## Mus musculus Apoc1 (Apolipoprotein C-I)

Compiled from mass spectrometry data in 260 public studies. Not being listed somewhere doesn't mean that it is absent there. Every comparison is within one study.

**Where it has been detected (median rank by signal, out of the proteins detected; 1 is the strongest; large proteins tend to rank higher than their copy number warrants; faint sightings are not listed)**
• blood plasma: #35 of 450 (20 studies, middle half 30 to 43)
• blood serum: #51 of 350 (7 studies, 17 to 91)
• cecal submucosal edema: #130 of 2100 (1 study)
• ascites: #140 of 1500 (2 studies, 47 to 240)
• synovial fluid: #180 of 2000 (1 study)
• blood plasma (Mus musculus with Candida albicans): #99 of 450 (1 study)
• gonadal white adipocytes: #420 of 7600 (1 study)
• efferent mesenteric lymph: #110 of 350 (1 study)
• epididymal white adipose tissue: #470 of 4800 (5 studies, 310 to 2200)
• afferent mesenteric lymph: #130 of 330 (1 study)
• primary hepatocytes: #540 of 4900 (2 studies, 350 to 740)
• intestinal crypts: #540 of 4100 (1 study)
• left atrium: #760 of 5500 (1 study)
• aorta: #560 of 2800 (6 studies, 310 to 1100)
• gonadal adipose tissue: #1100 of 6400 (1 study)
• subcutaneous white adipose tissue: #1100 of 6100 (3 studies, 640 to 1400)
• tendon: #850 of 3000 (2 studies, 370 to 1300)
• bronchoalveolar lavage fluid: #390 of 590 (2 studies, 70 to 710)
• intestine: #1300 of 6000 (4 studies, 900 to 2900)
• prostate: #900 of 3100 (2 studies, 650 to 1100)
• liver: #1200 of 4900 (73 studies, middle half 710 to 1900)
• glomerulus: #1400 of 6300 (3 studies, 920 to 1400)
• heart: #1200 of 4200 (26 studies, middle half 800 to 1700)
• gastrocnemius muscle: #1300 of 4700 (2 studies, 900 to 1700)
• small intestine: #1500 of 6000 (2 studies, 1300 to 1700)
• cardiomyocytes: #1400 of 5500 (1 study)
• forepaw: #830 of 1800 (1 study)
• urine: #710 of 1300 (2 studies, 390 to 1000)
• femur: #1300 of 3700 (2 studies, 120 to 2400)
• neuroblastoma tumor: #2000 of 8200 (2 studies, 1400 to 2500)
• hepatocytes: #1600 of 5300 (4 studies, 510 to 2100)
• left ventricle: #1600 of 4900 (4 studies, 700 to 2100)
• bone marrow: #1800 of 6200 (3 studies, 1700 to 1800)
• quadriceps muscle: #1500 of 4200 (2 studies)
• adipose tissue: #1900 of 6500 (1 study)
• skeletal muscle: #1400 of 3700 (10 studies, middle half 1200 to 1900)
• muscle-tendon junction: #1400 of 3400 (1 study)
• right ventricle: #1600 of 4800 (4 studies, 880 to 2300)
• lung: #1800 of 5400 (16 studies, middle half 970 to 2900)
• heart left ventricle: #1700 of 4600 (4 studies, 1100 to 3300)
• saliva: #1400 of 2700 (1 study)
• brown adipose tissue: #2000 of 6000 (5 studies, 890 to 3500)
• jejunum: #2300 of 7600 (2 studies, 1400 to 3300)
• diaphragm: #2100 of 6100 (1 study)
• splenic red pulp macrophages: #2200 of 6400 (1 study)
• soleus muscle: #1800 of 4200 (5 studies, 370 to 2500)
• right atrium: #2100 of 5500 (2 studies, 660 to 3500)
• muscle: #1700 of 3500 (1 study)
• skin: #1600 of 2700 (3 studies, 1200 to 2400)
• hypothalamus: #2500 of 6600 (2 studies, 1400 to 3500)
• submandibular gland: #1900 of 3900 (1 study)
• circle of Willis: #1900 of 4000 (1 study)
• spleen: #2800 of 8200 (6 studies, 1200 to 4100)
• rectus femoris muscle: #1600 of 2700 (1 study)
• ovary: #2700 of 6900 (2 studies, 2000 to 3400)
• colon: #3100 of 8800 (3 studies, 1900 to 4400)
• pancreas: #2800 of 7400 (2 studies, 2300 to 3300)
• peritoneal macrophages: #2700 of 6800 (1 study)
• sublingual gland: #2100 of 3900 (1 study)
• visceral adipose tissue: #2700 of 6300 (2 studies, 2600 to 2800)
• kidney: #2700 of 6000 (13 studies, middle half 1500 to 3000)
• ileum: #2700 of 6100 (1 study)
• thymus: #3100 of 7900 (2 studies, 2600 to 3600)
• pelvis: #2800 of 6100 (1 study)
• heart infarct border zone: #2000 of 2900 (1 study)
• kidney tubules: #3000 of 6100 (2 studies)
• subcutaneous adipose tissue: #3100 of 6200 (2 studies, 2600 to 3600)
• bloodstream-form parasites (Trypanosoma brucei brucei with Mus musculus): #2900 of 5300 (1 study)
• testis: #3700 of 8400 (3 studies, 2200 to 4800)
• microglia: #3200 of 6000 (1 study)
• sciatic nerve: #3800 of 7000 (3 studies, 2500 to 4700)
• cerebral cortex: #3800 of 7000 (4 studies, 3700 to 5900)
• hippocampus: #3500 of 5900 (2 studies, 2500 to 4400)
• glomeruli: #4500 of 9700 (1 study)
• forearm bone: #3700 of 6400 (1 study)
• brain: #4100 of 7600 (7 studies, 1900 to 5900)
• colon epithelial cells: #3700 of 5800 (2 studies, 2700 to 4600)
• spinal cord: #4100 of 6900 (1 study)
• prefrontal cortex: #4000 of 6400 (1 study)
• cerebellum: #4000 of 6000 (1 study)
• colon epithelium (Mus musculus with Citrobacter rodentium): #4300 of 6300 (1 study)
• thalamus: #5700 of 8800 (1 study)

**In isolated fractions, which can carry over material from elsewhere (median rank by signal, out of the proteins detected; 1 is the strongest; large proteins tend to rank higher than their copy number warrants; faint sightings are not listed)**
• blood serum, VLDL: #4 of 960 (1 study)
• blood serum, chylomicrons: #3 of 320 (1 study)
• blood serum, LDL: #4 of 400 (1 study)
• blood serum, HDL: #8 of 610 (1 study)
• blood plasma, extracellular vesicles: #24 of 1500 (3 studies, 21 to 79)
• blood plasma, VLDL: #8 of 170 (1 study)
• blood serum, depleted of abundant proteins: #24 of 740 (5 studies, 21 to 53)
• heart, amyloid fibrils: #29 of 310 (1 study)
• blood plasma, depleted of abundant proteins: #18 of 87 (1 study)
• blood serum, extracellular vesicles (Mus musculus with Leishmania infantum): #81 of 280 (1 study)
• heart, membranes: #310 of 2700 (1 study)
• heart left ventricle, soluble fraction: #410 of 3800 (1 study)
• lung, insoluble fraction: #440 of 2000 (1 study)
• lung, soluble fraction: #440 of 1900 (1 study)
• heart, mitochondria: #510 of 2000 (1 study)
• liver, membranes: #740 of 3400 (1 study)
• kidney, nuclear extract: #1300 of 7200 (1 study)
• lung, nuclear extract: #1400 of 7400 (1 study)
• liver, nuclear extract: #1900 of 6500 (1 study)

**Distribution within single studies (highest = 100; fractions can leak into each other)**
• lung 100
• tendon 100, skeletal muscle 36, muscle-tendon junction 19
• cerebellum 100, hippocampus 43, cerebral cortex 39
• liver 100, kidney 66, brain 19
• heart 100, subcutaneous white adipose tissue 89, gonadal adipose tissue 86, liver 74, down to large intestine 16

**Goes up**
• high-fat diet vs normal chow diet, in aorta arch of adult male Ldlr-/- mice: 2.2× (n=5)
• high-fat diet vs regular chow diet, 3 months, in aorta of Ldlr-deficient mice: 2× (n=4)
• high-fat diet vs regular chow diet, 6 months, in aorta of Ldlr-deficient mice: 1.7× (n=4)
• high-fat diet vs chow diet, both without exercise, in blood plasma of male C57BL/6J mice: 1.6× (n=11)
• Candida albicans infection vs naive, in TCRα-deficient mice, in blood plasma of TCRα-deficient mice: 2.3× (n=6)
• yeast infection (72 h) vs naive, in TCRα-knockout mice, in blood plasma of 8-week-old TCRα-knockout mice: 2.3× (n=6)
• 12 weeks high-fat diet vs chow diet, in wild type, in brown adipose tissue of mice: 1.8× (n=4)
• wild-type C. rodentium-attached cells (6 dpi) vs uninfected, in EpCAM+ colonic epithelial cells sorted from distal colon of C57BL/6 mice: 2.3× (n=3)
• CRM12 C. rodentium-attached cells (6 dpi) vs uninfected, in EpCAM+ colonic epithelial cells sorted from distal colon of C57BL/6 mice: 2.9× (n=3)
• treated vs untreated, in distal colon of mice: 2.3× (n=8)
• wild-type Citrobacter rodentium infection vs uninfected, in intestinal epithelial cells isolated from the colon of mice: 2.1× (n=2)
• ischemia-reperfusion injury vs sham, both on control diet, in kidney of male mice: 4.3× (n=3)
• hepatocyte Tsc1 knockout with RagA GTP vs wild type, in livers of adult female mice after 24 h fasting: 1.5× (n=4)
• high-fat diet vs regular chow diet, 6 months, in liver of Ldlr-deficient mice: 1.8× (n=6)
• hepatocyte-specific Atg7 knockout vs control, in cytoplasmic fraction of livers from 3-month-old C57BL/6 mice: 1.6×
• bleomycin (21 days) vs PBS, in wild type, in lung of adult C57BL/6J mice: 1.4× (n=3)
• cerulein-induced acute pancreatitis vs sham, in pancreas of mice: 4.6× (n=6)
• 24 h 2D culture of primary hepatocytes vs whole liver, in primary hepatocytes isolated from liver of adult male C57BL/6NTac mice and 2D-cultured vs liver of adult male C57BL/6NTac mice: 4× (n=8)
• treated vs untreated, in proximal colon of mice: 3.9× (n=8)
• Pkp2 conditional knockout vs control, in right ventricle of mice: 7.7× (n=5)
• smooth muscle-specific LRP1 knockout vs wild type, in superior mesenteric artery of 14-week-old mice: quantified only in LRP1 knockout (n=4)
• corneal abrasion (18 h) vs basal, in Pax6+/- mutant mice, in tears of adult female mice: quantified only in Female mutant abraded (n=5)
• human aromatase overexpression (AROM+) vs wild type, in testis of 11-month-old male mice: 7.9× (n=3)
• proximal tubule megalin deletion vs Cre-negative control, before cardiac arrest and CPR, in 24 h urine collections from adult LRP2(fl/fl);apoE-Cre mice: 14× (n=2)

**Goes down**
• Candida albicans infection vs naive, in wild-type mice, in blood plasma of C57BL/6J wild-type mice: 3.9× (n=6)
• yeast infection (72 h) vs naive, in wild-type mice, in blood plasma of 8-week-old C57BL/6J wild-type mice: 3.9× (n=6)
• 5 days after Trypanosoma brucei brucei infection vs before infection, in haptoglobin-knockout mice, in blood plasma of haptoglobin-knockout mice: 1.8× (n=4)
• 12 days after Trypanosoma brucei brucei infection vs before infection, in control Black mice, in blood plasma of C57BL/6 (Black) mice: 2.1× (n=3)
• 12 days after Trypanosoma brucei brucei infection vs before infection, in haptoglobin-knockout mice, in blood plasma of haptoglobin-knockout mice: 2× (n=3)
• cold (5 °C) vs thermoneutral (30 °C), 3 weeks, in small-protein-enriched blood plasma of male C57BL/6J mice: 1.9× (n=8)
• malaria-associated ARDS at 7 days post-infection vs uninfected control, in serum of adult male DBA/2 mice: 2× (n=4)
• malaria-associated ARDS at 9 days post-infection vs uninfected control, in serum of adult male DBA/2 mice: 2.4× (n=4)
• malaria-associated ARDS at 7 days post-infection vs uninfected control, in DTT/ACN-treated serum of adult male DBA/2 mice: 6.2× (n=4)
• malaria-associated ARDS at 9 days post-infection vs uninfected control, in DTT/ACN-treated serum of adult male DBA/2 mice: 3.5× (n=4)
• malaria-associated ARDS at 7 days post-infection vs uninfected control, in TCA/acetone-precipitated serum of adult male DBA/2 mice: 6.4× (n=4)
• adenine-induced chronic kidney disease vs control diet, both vehicle-treated, in blood serum of adult male C57BL/6JCrl mice: 1.5× (n=5)
• H. pylori gavage (4 weeks) vs water gavage, in serum of mice: 5.6× (n=6)
• 4 weeks high-fat diet then 4 weeks chow vs 8 weeks regular chow, in epididymal visceral white adipose tissue of mice: 2.6× (n=5)
• heterozygous Chchd10 mutant knock-in vs wild type, in heart tissue of mice: 1.3× (n=4)
• AAV wild-type Rbm20 vs PBS, in wild-type mice, in hearts of mice: 1.3× (n=4)
• treated vs untreated, in ileum of mice: 2.1× (n=8)
• methionine-deprived diet vs control diet, both after ischemia-reperfusion injury, in kidney of male mice: 2.6× (n=3)
• Apc/Smad4 intestinal cancer cachexia vs wild-type littermates, females, in liver of C57BL/6N-background mice: 2.7× (n=2)
• Apc/Smad4 intestinal cancer cachexia vs wild-type littermates, males, in liver of C57BL/6N-background mice: 1.9× (n=2)
• Western diet with sugar water vs low-fat control diet, in liver of adult male B6129SF1/J mice: 5.2× (n=10)
• C26 tumour-bearing cachexia vs PBS control, both vehicle-treated, in liver of adult male CD2F1 mice: 2× (n=4)
• bleomycin-induced fibrosis at day 28 vs healthy day 0, in lung tissue of mice: 1.7× (n=4)
• Adh5 knockout vs wild type, both bleomycin-treated, in lung of adult C57BL/6J mice: 1.4× (n=3)
• Bothrops jararaca venom (3 h) vs saline, in lung of mice: 2.1× (n=6)
• 5% protein vs 20% protein diet, both high-carbohydrate, wild type, in white adipose tissue of mice: 1.7× (n=4)

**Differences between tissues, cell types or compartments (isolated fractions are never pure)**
• kidney vs brain, in Mus musculus: 3.4× higher (n=2)
• kidney vs liver, ZT4, in Mus musculus nuclear extract: 1.8× higher (n=3)
• liver vs brain, in Mus musculus: 5.2× higher (n=2)
• lung vs kidney, in Mus musculus: quantified only in lung (n=3)
• lung vs liver, ZT7, in Mus musculus nuclear extract: 2.5× higher (n=3)
• tendon vs central muscle, in soleus muscle of mice, dissected into parts: 2.8× higher (n=4)
• tendon vs muscle-tendon junction, in soleus muscle of mice, dissected into parts: 4.9× higher (n=4)